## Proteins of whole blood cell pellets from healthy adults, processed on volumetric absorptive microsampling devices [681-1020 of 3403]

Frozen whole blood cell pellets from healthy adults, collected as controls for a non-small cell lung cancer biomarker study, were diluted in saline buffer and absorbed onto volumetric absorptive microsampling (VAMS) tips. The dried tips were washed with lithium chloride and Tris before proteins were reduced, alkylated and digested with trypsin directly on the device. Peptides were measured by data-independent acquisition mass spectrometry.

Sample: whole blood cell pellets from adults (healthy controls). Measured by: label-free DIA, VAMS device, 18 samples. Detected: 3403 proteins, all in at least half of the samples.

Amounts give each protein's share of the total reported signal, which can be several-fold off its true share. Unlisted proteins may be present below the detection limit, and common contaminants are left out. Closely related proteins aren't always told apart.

| Gene | Amount (ppm) | Found in |
| --- | --- | --- |
| ECHDC1 | 98 | 18/18 |
| PCBP2 | 97 | 18/18 |
| AGO3/AGO2 | 97 | 18/18 |
| HPX | 97 | 18/18 |
| ARPC4 | 97 | 18/18 |
| C4A/C4B | 96 | 18/18 |
| ITGAM | 96 | 18/18 |
| H1-5 | 96 | 18/18 |
| MNDA | 96 | 18/18 |
| IPO4 | 96 | 18/18 |
| FCER1G | 95 | 18/18 |
| APOM | 95 | 18/18 |
| HLA-B | 95 | 18/18 |
| GSTP1 | 95 | 18/18 |
| ELANE | 95 | 18/18 |
| DDOST | 94 | 18/18 |
| CRYL1 | 94 | 18/18 |
| UBE2V2 | 94 | 18/18 |
| DNM1 | 94 | 16/18 |
| TNPO2 | 94 | 18/18 |
| ITPA | 94 | 18/18 |
| PI4K2A | 94 | 18/18 |
| DGKA | 94 | 18/18 |
| ABCE1 | 94 | 18/18 |
| VAMP7 | 94 | 18/18 |
| PHB2 | 93 | 18/18 |
| RPN1 | 93 | 18/18 |
| GPX4 | 93 | 18/18 |
| EIF5 | 93 | 18/18 |
| YARS1 | 92 | 18/18 |
| YWHAQ | 91 | 18/18 |
| LBR | 91 | 18/18 |
| TMEM63B | 91 | 18/18 |
| FHIP2A | 90 | 18/18 |
| CNDP2 | 89 | 18/18 |
| RAP1A | 89 | 18/18 |
| RDX | 89 | 18/18 |
| LIMS1 | 89 | 18/18 |
| ART4 | 89 | 18/18 |
| RANBP1 | 89 | 18/18 |
| GBE1 | 89 | 18/18 |
| TSPO | 88 | 18/18 |
| PHPT1 | 88 | 18/18 |
| CDK6 | 88 | 18/18 |
| RHOG | 88 | 18/18 |
| HLA-C | 88 | 18/18 |
| PECAM1 | 87 | 18/18 |
| HGH1 | 86 | 18/18 |
| LTBP1 | 86 | 18/18 |
| PSMD4 | 86 | 18/18 |
| HK1 | 86 | 18/18 |
| ITGB5 | 86 | 18/18 |
| YWHAG | 86 | 18/18 |
| TPM3 | 86 | 18/18 |
| GP5 | 85 | 18/18 |
| LASP1 | 85 | 18/18 |
| GSR | 85 | 18/18 |
| CARM1 | 85 | 18/18 |
| PFKP | 85 | 18/18 |
| RPL6 | 85 | 18/18 |
| ARPC5 | 85 | 18/18 |
| SMIM1 | 85 | 18/18 |
| PHB1 | 84 | 18/18 |
| YWHAB | 83 | 18/18 |
| COPS7A | 83 | 18/18 |
| CHMP5 | 83 | 18/18 |
| DNAJC13 | 83 | 18/18 |
| RAB21 | 83 | 18/18 |
| RPL12 | 82 | 18/18 |
| CYSTM1 | 82 | 18/18 |
| ATP6V0D1 | 82 | 18/18 |
| ADH5 | 82 | 18/18 |
| DYNLL1/DYNLL2 | 82 | 18/18 |
| IQGAP1 | 81 | 18/18 |
| APOA4 | 81 | 18/18 |
| IST1 | 81 | 18/18 |
| SFT2D2 | 81 | 18/18 |
| C1S | 81 | 18/18 |
| ATP5MG | 80 | 18/18 |
| TM9SF3 | 80 | 18/18 |
| FARSA | 80 | 18/18 |
| CCRL2 | 80 | 18/18 |
| FAM114A2 | 80 | 18/18 |
| VPS13A | 80 | 18/18 |
| ARF4 | 80 | 18/18 |
| FCN1 | 80 | 18/18 |
| GOT1 | 80 | 18/18 |
| IPO11 | 80 | 18/18 |
| CNRIP1 | 79 | 18/18 |
| CPN1 | 79 | 18/18 |
| USO1 | 79 | 18/18 |
| PDCD6 | 79 | 18/18 |
| NEDD8 | 78 | 18/18 |
| HABP2 | 78 | 18/18 |
| RPS3A | 78 | 18/18 |
| EPHX1 | 78 | 18/18 |
| VPS29 | 78 | 18/18 |
| CD151 | 77 | 18/18 |
| GNAQ | 77 | 18/18 |
| OTUB1 | 77 | 18/18 |
| RAB5A | 77 | 18/18 |
| ATP7A | 77 | 18/18 |
| HADHB | 77 | 18/18 |
| TM9SF2 | 76 | 18/18 |
| LYZ | 76 | 18/18 |
| ARL6IP1 | 76 | 18/18 |
| C5 | 76 | 18/18 |
| CD99 | 76 | 18/18 |
| MMS19 | 76 | 18/18 |
| TTR | 76 | 18/18 |
| TPM1 | 76 | 18/18 |
| ATXN3 | 76 | 18/18 |
| ACOT7 | 76 | 18/18 |
| DNAJA4 | 75 | 18/18 |
| SEPTIN6 | 75 | 18/18 |
| UQCRFS1 | 75 | 18/18 |
| PPP2R5C/PPP2R5D | 75 | 18/18 |
| PGRMC1 | 75 | 18/18 |
| SCRN2 | 75 | 18/18 |
| THEM6 | 75 | 18/18 |
| TTN | 75 | 18/18 |
| IGKV3-15 | 75 | 18/18 |
| PPP6C | 74 | 18/18 |
| RNF114 | 74 | 18/18 |
| TMX4 | 74 | 18/18 |
| UNC13D | 74 | 18/18 |
| IDH1 | 74 | 18/18 |
| ABHD16A | 74 | 18/18 |
| ABCG2 | 74 | 18/18 |
| CYBB | 73 | 18/18 |
| UGGT1 | 73 | 18/18 |
| ACSL3 | 73 | 18/18 |
| ERGIC1 | 73 | 18/18 |
| GDE1 | 73 | 18/18 |
| EMILIN1 | 73 | 18/18 |
| UQCRC1 | 73 | 18/18 |
| IGKV3-20 | 73 | 18/18 |
| COX5A | 72 | 18/18 |
| H2AC11/H2AC7/H2AC20/… | 72 | 18/18 |
| BMP2K | 72 | 18/18 |
| CSNK1A1 | 72 | 18/18 |
| EIF6 | 72 | 18/18 |
| ITGA6 | 72 | 18/18 |
| S100A9 | 72 | 18/18 |
| CR1 | 72 | 18/18 |
| SKIC2 | 72 | 18/18 |
| TMED5 | 72 | 18/18 |
| RPS12 | 71 | 18/18 |
| PHKA2 | 71 | 18/18 |
| ZC3HAV1 | 71 | 18/18 |
| CMTM5 | 71 | 18/18 |
| GMDS | 71 | 18/18 |
| ALDOC | 71 | 18/18 |
| TMED7 | 71 | 18/18 |
| ARMC8 | 71 | 18/18 |
| ATP6V0A1 | 71 | 18/18 |
| HRG | 70 | 18/18 |
| PGK2 | 70 | 18/18 |
| EMD | 70 | 18/18 |
| PPA1 | 70 | 18/18 |
| ARPC2 | 70 | 18/18 |
| B2M | 70 | 18/18 |
| ESYT1 | 69 | 18/18 |
| GPD2 | 69 | 18/18 |
| SEC11A | 69 | 18/18 |
| PRKACA/PRKACB | 69 | 18/18 |
| SLK | 69 | 18/18 |
| OVCA2 | 69 | 18/18 |
| PPIB | 69 | 18/18 |
| H2AZ1/H2AZ2 | 68 | 18/18 |
| ARHGDIB | 68 | 18/18 |
| PLEC | 68 | 18/18 |
| AHSA1 | 68 | 18/18 |
| SOD1 | 68 | 18/18 |
| HTT | 68 | 18/18 |
| CDC5L | 68 | 18/18 |
| ADA | 67 | 18/18 |
| IGKV3D-11/IGKV3-11 | 67 | 18/18 |
| BNIP1 | 67 | 18/18 |
| THG1L | 67 | 18/18 |
| UBXN6 | 67 | 18/18 |
| NAXE | 66 | 18/18 |
| NNT | 66 | 18/18 |
| F13A1 | 66 | 18/18 |
| UBA3 | 66 | 18/18 |
| RASGRP2 | 66 | 18/18 |
| RAB6B | 66 | 18/18 |
| NUDCD2 | 66 | 18/18 |
| NUBP2 | 66 | 18/18 |
| ARMT1 | 65 | 18/18 |
| PALS2 | 65 | 18/18 |
| HEXB | 65 | 18/18 |
| DAAM1 | 65 | 18/18 |
| TUBG1 | 65 | 18/18 |
| PTPRC | 65 | 18/18 |
| RPS7 | 64 | 18/18 |
| HYOU1 | 64 | 18/18 |
| RPL10A | 64 | 18/18 |
| HSP90AB1 | 64 | 18/18 |
| HSP90AA1 | 64 | 18/18 |
| RPL35A | 64 | 18/18 |
| NIT1 | 64 | 18/18 |
| DNAJA2 | 64 | 18/18 |
| TUFM | 64 | 18/18 |
| CD63 | 63 | 18/18 |
| ARIH2 | 63 | 18/18 |
| GSTT1 | 63 | 17/18 |
| ATG3 | 63 | 18/18 |
| BAG6 | 63 | 18/18 |
| RANBP10 | 63 | 18/18 |
| CRLF3 | 62 | 18/18 |
| DSTN | 62 | 18/18 |
| MTPN | 62 | 18/18 |
| COX7C | 62 | 18/18 |
| PRG3 | 62 | 18/18 |
| PROS1 | 62 | 18/18 |
| DNAJB1 | 61 | 18/18 |
| RPS6 | 61 | 18/18 |
| LAMP1 | 61 | 18/18 |
| GTPBP1 | 61 | 18/18 |
| ADPRS | 61 | 18/18 |
| PNPO | 61 | 18/18 |
| CORO1C | 61 | 18/18 |
| ATP5PD | 61 | 18/18 |
| PPP1R7 | 61 | 18/18 |
| IPO13 | 61 | 18/18 |
| RPL15 | 61 | 18/18 |
| PADI4 | 60 | 18/18 |
| COX7A2 | 60 | 18/18 |
| MBLAC2 | 60 | 18/18 |
| SKIC3 | 60 | 18/18 |
| PTPRJ | 60 | 18/18 |
| RPS15A | 60 | 18/18 |
| NCBP1 | 60 | 18/18 |
| ATP6V1D | 60 | 18/18 |
| RPS3 | 60 | 18/18 |
| RDH11 | 59 | 18/18 |
| ATP5F1C | 59 | 18/18 |
| ABCF1 | 59 | 18/18 |
| VDAC1 | 59 | 18/18 |
| RPS18 | 59 | 18/18 |
| STAT5A/STAT5B | 59 | 18/18 |
| DLST | 59 | 18/18 |
| RAB2A/RAB2B | 59 | 18/18 |
| MCU | 58 | 18/18 |
| ERGIC3 | 58 | 18/18 |
| TARS1 | 58 | 18/18 |
| CTSE | 58 | 18/18 |
| USP15 | 58 | 18/18 |
| RPL27A | 58 | 18/18 |
| RAP1GDS1 | 58 | 18/18 |
| GNA13 | 58 | 18/18 |
| GALK2 | 58 | 18/18 |
| LRBA | 58 | 18/18 |
| H2AC4/H2AC11/H2AC7/… | 58 | 18/18 |
| EIF2B5 | 58 | 18/18 |
| CEACAM8 | 58 | 18/18 |
| APOL3 | 57 | 18/18 |
| SCAMP2 | 57 | 18/18 |
| PSME1 | 57 | 18/18 |
| VAPB | 57 | 18/18 |
| CLNS1A | 57 | 18/18 |
| NIF3L1 | 57 | 18/18 |
| CSNK1G2/CSNK1G1/CSNK1G3 | 57 | 18/18 |
| ITIH2 | 57 | 18/18 |
| INPP5D | 56 | 18/18 |
| COX6C | 56 | 18/18 |
| KIF5B | 56 | 18/18 |
| DENR | 56 | 18/18 |
| HDHD2 | 56 | 18/18 |
| PSME2 | 56 | 18/18 |
| NDUFA4 | 56 | 18/18 |
| SH3GLB2 | 56 | 18/18 |
| HBZ | 56 | 18/18 |
| STT3B | 55 | 18/18 |
| ARPC1A | 55 | 18/18 |
| METAP2 | 55 | 18/18 |
| RPS27 | 55 | 18/18 |
| TMEM222 | 55 | 18/18 |
| HECTD3 | 55 | 18/18 |
| VAT1 | 55 | 18/18 |
| TRIM21 | 55 | 18/18 |
| RPS25 | 55 | 18/18 |
| PAFAH1B1 | 54 | 18/18 |
| RALB | 54 | 18/18 |
| INF2 | 54 | 18/18 |
| SERPINC1 | 54 | 18/18 |
| AMBP | 54 | 18/18 |
| EIF2B4 | 54 | 18/18 |
| MLEC | 54 | 18/18 |
| PLAA | 54 | 18/18 |
| TAPBP | 54 | 18/18 |
| AHSG | 54 | 18/18 |
| SRPK2/SRPK1 | 54 | 18/18 |
| UFC1 | 53 | 18/18 |
| TMX3 | 53 | 18/18 |
| TGFB1 | 53 | 18/18 |
| TMC8 | 53 | 18/18 |
| EIF4G1 | 53 | 18/18 |
| GMFB | 53 | 18/18 |
| UBE2K | 53 | 18/18 |
| UGP2 | 53 | 18/18 |
| LCP1 | 53 | 18/18 |
| VAMP8 | 53 | 18/18 |
| JCHAIN | 53 | 18/18 |
| PHKB | 52 | 18/18 |
| PRDX5 | 52 | 18/18 |
| RPL18 | 52 | 18/18 |
| SLC44A2 | 52 | 18/18 |
| VCL | 52 | 18/18 |
| IGHV4-34 | 52 | 18/18 |
| MTOR | 51 | 18/18 |
| ANKRD28 | 51 | 18/18 |
| TMED1 | 51 | 18/18 |
| ZZEF1 | 51 | 18/18 |
| SERPING1 | 51 | 18/18 |
| SLC25A6 | 51 | 18/18 |
| GTPBP2 | 51 | 18/18 |
| PTPN7 | 51 | 18/18 |
| DHRS11 | 51 | 18/18 |
| BANF1 | 51 | 18/18 |
| ADAM10 | 50 | 18/18 |
| NAA15 | 50 | 18/18 |
| HMGB2 | 50 | 18/18 |
| SYK | 50 | 18/18 |
| ATP6V1E1 | 50 | 18/18 |
| TMEM167A | 49 | 18/18 |
| CAP1 | 49 | 18/18 |
| ABCC1 | 49 | 18/18 |
| C1R | 49 | 18/18 |
| ROCK1 | 49 | 18/18 |
| BST1 | 49 | 18/18 |
| TMCC2 | 49 | 18/18 |
| JMJD6 | 49 | 18/18 |
| ESYT2 | 49 | 18/18 |
| SHMT1 | 49 | 18/18 |
| NPTN | 49 | 18/18 |
| ZDHHC20 | 49 | 18/18 |
| AKR1C3 | 49 | 18/18 |
| PLEK | 49 | 18/18 |